## Rfk (Riboflavin kinase) in Mus musculus

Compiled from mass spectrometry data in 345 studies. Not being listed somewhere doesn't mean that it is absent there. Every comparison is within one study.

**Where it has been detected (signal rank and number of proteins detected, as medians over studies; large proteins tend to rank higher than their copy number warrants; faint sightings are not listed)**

- oocytes and preimplantation embryos	rank 340 of 2600 (1 study)
- mini-oocytes	rank 870 of 6000 (1 study)
- liver sinusoidal endothelial cells	rank 1100 of 6500 (1 study)
- cecum	rank 1100 of 4200 (1 study)
- full-grown oocytes	rank 1000 of 3800 (2 studies, 950 to 1100)
- intestine	rank 1600 of 7600 (3 studies, 1500 to 2100)
- ileum	rank 1400 of 6100 (1 study)
- rectus femoris muscle	rank 970 of 2700 (1 study)
- oocytes	rank 1000 of 2800 (6 studies, 370 to 1500)
- peritoneal macrophages	rank 1600 of 6800 (1 study)
- small cell lung cancer cells	rank 1600 of 5700 (1 study)
- morula	rank 1200 of 3300 (3 studies, 1100 to 2400)
- proximal colon	rank 1600 of 5900 (1 study)
- reticulocytes	rank 920 of 1900 (1 study)
- metaphase II oocytes	rank 870 of 1600 (1 study)
- pancreatic cancer cells	rank 1800 of 7100 (1 study)
- 1-cell embryo	rank 1000 of 2000 (2 studies, 880 to 1200)
- colonic mucus	rank 900 of 1500 (1 study)
- small intestine	rank 1800 of 6000 (2 studies, 1100 to 2600)
- kidney glomerulus	rank 2300 of 8800 (1 study)
- intestinal epithelial cells	rank 2100 of 7300 (1 study)
- jejunum	rank 1800 of 5400 (3 studies, 1700 to 3100)
- glomerulus	rank 2100 of 7400 (2 studies, 1300 to 3000)
- colon epithelial cells	rank 1900 of 5800 (4 studies, 1500 to 2100)
- pancreatic islets	rank 2100 of 7200 (4 studies, 1500 to 2800)
- cultured microglia	rank 2100 of 7000 (1 study)
- pancreatic cancer organoids	rank 1800 of 5100 (1 study)
- distal colon	rank 1900 of 6000 (1 study)
- small intestine epithelium	rank 1700 of 4200 (2 studies, 1500 to 1800)
- Paneth cells	rank 1800 of 4600 (1 study)
- large intestine	rank 2300 of 7300 (1 study)
- ventral tegmental area	rank 1500 of 3200 (1 study)
- brown adipose tissue	rank 1800 of 4700 (7 studies, 1500 to 2900)
- colon	rank 1600 of 3700 (8 studies, middle half 1400 to 1700)
- aorta	rank 1800 of 4600 (2 studies, 1100 to 2600)
- 2-cell embryo	rank 1200 of 1800 (2 studies, 940 to 1400)
- blastocyst	rank 1800 of 4300 (4 studies, 1000 to 2600)
- brain endothelial cells	rank 2300 of 7200 (1 study)
- quadriceps muscle	rank 1500 of 3100 (3 studies, 980 to 1600)
- gastric epithelial cells	rank 1800 of 4400 (1 study)
- BV-2 cells	rank 2600 of 8100 (1 study)
- Paneth cells (Mus musculus with Salmonella enterica)	rank 1900 of 4600 (1 study)
- colon epithelium (Mus musculus with Citrobacter rodentium)	rank 2300 of 6300 (1 study)
- 8-cell embryo	rank 1400 of 2400 (3 studies, 920 to 2600)
- neocortex	rank 2100 of 5100 (1 study)
- alveolar type 2 cells	rank 1800 of 3700 (1 study)
- nucleus accumbens	rank 2200 of 5400 (1 study)
- stomach	rank 2600 of 7700 (3 studies, 1500 to 3500)
- primary myoblasts	rank 2300 of 6000 (1 study)
- pre-B cells	rank 1700 of 3000 (2 studies, 1400 to 2000)
- right atrium	rank 2300 of 5500 (2 studies, 1500 to 3100)
- MII oocytes	rank 2300 of 5200 (3 studies, 1200 to 2500)
- peripheral nerve	rank 1700 of 2900 (1 study)
- germinal vesicle oocytes	rank 2000 of 3800 (2 studies, 820 to 3100)
- AML12 cells	rank 2000 of 4100 (3 studies, 2000 to 3600)
- hypothalamus	rank 2500 of 6300 (5 studies, 1900 to 3200)
- gastrocnemius muscle	rank 2000 of 4100 (3 studies, 1500 to 2300)
- skeletal muscle	rank 2100 of 4200 (6 studies, 1200 to 3800)
- embryo	rank 2400 of 5400 (2 studies, 970 to 3800)
- spinal cord stem cell cultures	rank 2300 of 4900 (1 study)
- granulosa cells	rank 1800 of 3200 (1 study)
- IMG microglial cells	rank 2900 of 7700 (2 studies, 2300 to 3500)
- J774A.1 cells	rank 2500 of 5900 (1 study)
- C2C12 cells	rank 2600 of 6100 (2 studies, 2100 to 3000)
- left atrium	rank 2400 of 5300 (2 studies, 1700 to 3000)
- glomerular endothelial cells	rank 2100 of 4000 (1 study)
- lung	rank 2700 of 6800 (8 studies, middle half 2500 to 3300)
- spermatocytes	rank 2800 of 7000 (1 study)
- bEnd.3 cells	rank 2500 of 5300 (2 studies, 2100 to 2900)
- hematopoietic progenitor cells	rank 2800 of 6600 (1 study)
- tibialis anterior muscle	rank 1800 of 2800 (1 study)
- natural killer cells	rank 2300 of 4600 (2 studies, 2100 to 2500)
- late 2-cell embryo	rank 2500 of 5200 (2 studies, 2300 to 2600)
- intestinal organoids	rank 2500 of 5300 (2 studies, 2100 to 3000)
- CGR8 cells	rank 2700 of 6000 (1 study)
- CLU177 cells	rank 2300 of 4100 (1 study)
- late 1-cell embryo	rank 2600 of 5200 (2 studies, 2400 to 2700)
- forebrain	rank 3100 of 7600 (1 study)
- embryonic fibroblasts	rank 2900 of 6600 (8 studies, middle half 2600 to 3900)
- mIMCD3 cells	rank 2600 of 5400 (1 study)
- pancreatic epithelial cells	rank 2600 of 5400 (1 study)
- peritoneal exudate cells	rank 2500 of 4700 (1 study)
- kidney	rank 2800 of 6000 (15 studies, middle half 2200 to 3500)
- NIH-3T3 cells	rank 2500 of 4900 (3 studies, 2500 to 3000)
- spleen	rank 3300 of 8100 (7 studies, 1700 to 5600)
- ovary	rank 3000 of 6900 (2 studies, 2200 to 3900)
- dorsal root ganglion	rank 3500 of 8800 (2 studies, 3100 to 3800)
- heart	rank 2600 of 4900 (9 studies, middle half 2200 to 2900)
- soleus muscle	rank 2600 of 4800 (5 studies, 1200 to 3200)
- cortex	rank 3000 of 6700 (1 study)
- T cells	rank 3100 of 6800 (2 studies, 2000 to 4200)
- spinal cord	rank 2200 of 3500 (3 studies, 2000 to 3100)
- heart left ventricle	rank 2400 of 4200 (1 study)
- right ventricle	rank 2600 of 4900 (3 studies, 2100 to 2700)
- embryonic stem cells	rank 2800 of 5500 (12 studies, middle half 2700 to 3300)
- visceral adipose tissue	rank 3000 of 6400 (2 studies, 2200 to 3800)
- calvarial osteoblasts	rank 2600 of 4800 (1 study)
- Hepa 1-6 cells	rank 3000 of 6100 (2 studies, 2900 to 3000)
- embryonic cerebral cortex	rank 3000 of 6200 (2 studies, 2200 to 3700)
- kidney tubules	rank 3100 of 6600 (1 study)
- iKras PDAC cells	rank 2700 of 5100 (1 study)
- cerebral cortex	rank 3100 of 6700 (4 studies, 1700 to 4200)
- bone marrow	rank 3400 of 7600 (2 studies, 3200 to 3600)
- glomeruli	rank 3800 of 9700 (1 study)
- muscle	rank 2300 of 3500 (1 study)
- Hoxb8-derived macrophages	rank 2800 of 5100 (2 studies)
- subcutaneous adipose tissue	rank 3100 of 6200 (2 studies, 2400 to 3800)
- subcutaneous white adipose tissue	rank 3000 of 6100 (3 studies, 1800 to 3500)
- colon (Mus musculus with Citrobacter rodentium)	rank 2700 of 4700 (1 study)
- RAW264.7 cells	rank 3100 of 6200 (1 study)
- head	rank 3000 of 5800 (1 study)
- hepatocytes	rank 3300 of 7100 (2 studies, 2500 to 4200)
- B cells	rank 3100 of 6000 (1 study)
- CD4+ T cells	rank 3200 of 6600 (6 studies, 2300 to 4900)
- neural retina	rank 2900 of 5300 (1 study)
- epididymal white adipose tissue	rank 3000 of 5500 (4 studies, 2500 to 3400)
- lung adenocarcinoma cells	rank 3000 of 5500 (1 study)
- embryo head	rank 3500 of 7400 (1 study)
- hippocampus	rank 2900 of 5200 (11 studies, middle half 2700 to 3500)
- Ba/F3 cells	rank 2800 of 4900 (3 studies, 1500 to 3100)
- thoracic aorta	rank 3600 of 7900 (1 study)
- splenic red pulp macrophages	rank 3300 of 6400 (1 study)
- intestinal crypts	rank 2600 of 4100 (1 study)
- posterior presomitic mesoderm	rank 3500 of 7400 (1 study)
- liver	rank 3100 of 5700 (46 studies, middle half 2300 to 3600)
- left ventricle	rank 2900 of 4900 (4 studies, 1900 to 2900)
- kidney medullary cells	rank 2700 of 4200 (1 study)
- microglia	rank 3400 of 6700 (6 studies, 3200 to 4900)
- spermatogonia	rank 3200 of 5900 (2 studies, 2400 to 4000)
- cortical neurons	rank 3300 of 6200 (4 studies, 2200 to 6000)
- hepatoma cells	rank 3900 of 8600 (1 study)
- somites	rank 3700 of 7500 (1 study)
- striatum	rank 3400 of 6500 (5 studies, 2800 to 4900)
- brain	rank 3500 of 6700 (18 studies, middle half 2600 to 4100)
- cerebellum	rank 3500 of 6600 (3 studies, 2400 to 4500)
- anterior presomitic mesoderm	rank 3800 of 7500 (1 study)
- LM3 cells	rank 3300 of 5800 (1 study)
- activated B cells	rank 3800 of 7800 (2 studies, 3000 to 4700)
- peritoneal mast cells	rank 3000 of 4700 (1 study)
- sciatic nerve	rank 3600 of 6400 (5 studies, 1400 to 4600)
- bone marrow inflammatory monocytes	rank 3600 of 6700 (1 study)
- bone marrow pro/pre-B cells	rank 2900 of 4200 (1 study)
- adipose tissue	rank 3600 of 6500 (1 study)
- astrocytes	rank 3700 of 6800 (2 studies, 3000 to 4400)
- neuroblastoma tumor	rank 4100 of 8200 (2 studies, 2700 to 5500)
- cardiac outflow tract	rank 3600 of 6200 (1 study)
- pancreas	rank 3900 of 7400 (2 studies, 3200 to 4600)
- cytotoxic T cells	rank 3700 of 6700 (4 studies, 3200 to 4300)
- testis	rank 4200 of 8400 (3 studies, 3500 to 5100)
- gonadal adipose tissue	rank 3700 of 6400 (1 study)
- CD8+ T cells	rank 3800 of 6900 (8 studies, middle half 3400 to 4400)
- primary neurons	rank 4500 of 9200 (1 study)
- thalamus	rank 4400 of 8800 (1 study)
- gastruloids	rank 3500 of 5500 (1 study)
- marginal zone B cells	rank 3300 of 4900 (1 study)
- splenic marginal zone B cells	rank 3300 of 4900 (1 study)
- spinal cord neural stem cells	rank 3500 of 5400 (1 study)
- spinal cord macrophages	rank 4400 of 8400 (1 study)
- pluripotent stem cells	rank 4100 of 7000 (1 study)
- pelvis	rank 3800 of 6100 (1 study)
- spleen B cells	rank 3800 of 5900 (2 studies, 3400 to 4200)
- immortalized bone marrow-derived macrophages	rank 3900 of 6300 (1 study)
- B16-F10 cells	rank 4300 of 7400 (1 study)
- B16 cells	rank 3700 of 5600 (1 study)
- thymus	rank 4500 of 8000 (1 study)
- lung fibroblasts	rank 4300 of 7100 (1 study)
- muscle stem cells	rank 4300 of 6900 (1 study)
- bone marrow-derived macrophages	rank 4100 of 6300 (5 studies, 2400 to 4600)
- blood progenitor cells	rank 4700 of 8300 (1 study)
- hippocampal neurons	rank 4500 of 7300 (2 studies, 4400 to 4500)
- retina	rank 4100 of 6100 (1 study)
- γδT17 cells	rank 4200 of 6100 (1 study)
- femur	rank 4300 of 6200 (1 study)
- tenocytes	rank 4300 of 6200 (1 study)
- ML-1 cells	rank 4600 of 7000 (1 study)
- podocytes	rank 4700 of 7400 (1 study)
- Th2 cells	rank 4700 of 7200 (1 study)
- gonadal white adipocytes	rank 5300 of 7600 (1 study)
- MIN6 cells	rank 5800 of 8300 (1 study)

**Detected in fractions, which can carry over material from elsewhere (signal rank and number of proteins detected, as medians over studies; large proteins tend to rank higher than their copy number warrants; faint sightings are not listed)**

- mesothelial cells, cytosol	rank 560 of 4200 (1 study)
- small intestinal epithelial cells, cytosol	rank 1200 of 4900 (1 study)
- kidney, nuclear extract	rank 1700 of 7200 (1 study)
- brain microvessels, microvascular fragments	rank 2000 of 9100 (1 study)
- hippocampus, cytosol	rank 2100 of 7800 (1 study)
- bone marrow, cytoplasm	rank 2400 of 8000 (1 study)
- cerebral cortex, cytosol	rank 2400 of 8200 (1 study)

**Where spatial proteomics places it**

- cytoplasm	liver

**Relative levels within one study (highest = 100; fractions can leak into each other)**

- glomerular endothelial cells 100, podocytes 23, mesangial cells 21
- small intestine 100, brain 62, large intestine 53, skeletal muscle 49, down to liver 16
- fractions of neural stem cells: cytosol 100, whole 44, nucleus 7

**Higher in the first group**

- sorted CD45-intermediate B220-intermediate IgM-negative pro- and pre-B cell precursors from bone marrow of mice | leukemia with heterozygous mutant IL7R vs control pro/pre-B cells | 2.2x (n=3)
- mouse C3H10T1/2 cells | Acly shRNA knockdown vs control | 1.8x (n=3)
- CD8+ T cells from wild-type mice | CD3/CD28 stimulation for 48 h vs not stimulated, Foxk1 knockout | 1.5x (n=4)
- cultured mouse cells with mutant ZNG1 vs cultured mouse cells with wild-type ZNG1 | ZNG1 mutant vs wild type, both with Beng50 | 2x (n=4)
- mouse embryonic fibroblasts and early iPSC colonies during reprogramming with Yamanaka factors | day 3 vs day 0 of reprogramming, wild-type | 1.5x (n=3)
- mouse embryonic fibroblasts and early iPSC colonies during reprogramming with Yamanaka factors | day 3 vs day 0 of reprogramming, CYLD-deficient | 2.6x (n=3)
- mouse embryonic stem cell-derived gastruloids | 96 h vs 0 h | 1.6x (n=3)
- mouse embryonic stem cell-derived gastruloids | 120 h vs 0 h | 1.6x (n=3)
- inguinal white adipose tissue of adult male C57BL/6J mice | high-fat diet-induced obesity vs chow-fed control | 1.5x (n=5)
- mini-gut organoids grown from mouse Lgr5+ intestinal stem cells in Matrigel | differentiated enterocyte-like state (Wnt inhibition with IWP-2) vs crypt-like state (Wnt stimulation with CHIR99021) | 2.2x (n=3)
- mini-gut organoids grown in Matrigel from mouse Lgr5+ intestinal stem cells | differentiated (Wnt inhibition, IWP-2) vs crypt-like (Wnt stimulation, CHIR99021) | 2.2x (n=3)
- sorted blood reticulocytes of mice | Ube2h conditional knockout (Vav1-Cre) vs wild type | 1.4x (n=3)
- sorted blood reticulocytes of mice | Maea conditional knockout (Vav1-Cre) vs wild type | 1.8x (n=2)
- sorted male germ cells from mouse testis | round spermatids vs late diplotene spermatocytes | quantified only in Round spermatids (n=3)

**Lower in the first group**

- primary B cells from mouse lymph nodes | activated vs naive | 2.2x (n=3)
- B cells purified from lymph nodes of adult C57BL/6 mice | anti-IgM (40 h) vs naive | 1.8x (n=3)
- B cells purified from lymph nodes of adult C57BL/6 mice | anti-IgM + anti-CD40 (40 h) vs naive | 1.9x (n=3)
- EpCAM+ colonic epithelial cells sorted from distal colon of C57BL/6 mice | wild-type C. rodentium-attached cells (6 dpi) vs uninfected | 2.1x (n=3)
- EpCAM+ colonic epithelial cells sorted from distal colon of C57BL/6 mice | CRM12 C. rodentium-attached cells (6 dpi) vs uninfected | 2.2x (n=3)
- epididymal visceral white adipose tissue of mice | 4 weeks high-fat diet then 4 weeks chow vs 8 weeks regular chow | 2.7x (n=5)
- pancreatic islets of female mice | beta-cell Vps41 knockout vs floxed control | 1.5x (n=3)
- sorted male germ cells from mouse testis | zygotene vs leptotene spermatocytes | 8.2x (n=3)

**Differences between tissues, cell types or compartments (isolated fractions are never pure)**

- extracellular vesicles from mouse 4T1 breast cancer cells | MoVes vs large EVs | 2.7x lower (n=3)
- Mus musculus | distal vs proximal colon epithelium | 2.2x lower (n=4)
- FACS-sorted cells from mouse embryonic stem cell-derived gastruloids | GFP-positive vs reporter-negative cells | 2x higher (n=3)
- FACS-sorted cells from mouse embryonic stem cell-derived gastruloids | RFP-positive vs reporter-negative cells | 2x higher (n=3)
- Mus musculus | kidney vs brain | 1.4x higher (n=2)
- Mus musculus nuclear extract | kidney vs liver, ZT4 | 1.5x higher (n=3)
- Mus musculus nuclear extract | kidney vs liver, ZT7 | 1.6x higher (n=3)
- Mus musculus | Lgr5-high cells vs Lgr5-low cells | 2.3x lower (n=12)
- Mus musculus | mesangial cells vs endothelial cells | 4.2x lower (n=5)
- mouse neural stem cells | nucleus vs whole cell input | 6.1x lower (n=4)
- mouse neural stem cells | nucleus vs cytosol | 14x lower (n=4)
- Mus musculus | podocytes vs endothelial cells | 4x lower (n=5)